# Sugar phosphate exchanger 3 (Slc37a3), Mus musculus [Q3TIT8]

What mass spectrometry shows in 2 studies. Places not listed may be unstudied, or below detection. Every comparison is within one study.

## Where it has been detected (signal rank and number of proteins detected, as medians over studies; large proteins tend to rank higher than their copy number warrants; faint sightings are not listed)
- primary neurons | #3100 of 9200 (1 study)

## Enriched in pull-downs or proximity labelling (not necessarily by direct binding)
- anti-HA pull-downs from immortalized mouse embryonic fibroblasts | LysoTag lysosome IP vs mock IP, wild-type VPS35 | 47× (n=6)
- anti-HA pull-downs from immortalized mouse embryonic fibroblasts | LysoTag lysosome IP vs mock IP, VPS35 D620N | 77× (n=6)
- anti-HA pull-downs from homozygous VPS35 D620N knock-in mouse embryonic fibroblasts | LysoTag lysosome IP vs mock IP | 13× (n=6)